# A0A0K8RCL8, Ribosomal protein L37, Ixodes ricinus

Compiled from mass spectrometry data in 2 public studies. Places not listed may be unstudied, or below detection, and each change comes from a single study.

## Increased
  two days of feeding vs unfed [midgut of Ixodes ricinus nymphs]: 4.3-fold (n=3)
  3 days of feeding vs unfed [midgut of adult female Ixodes ricinus ticks]: quantified only in 3 days fed (n=3)
  6 days after detachment vs unfed [midgut of adult female Ixodes ricinus ticks]: quantified only in 6 days after detach (n=3)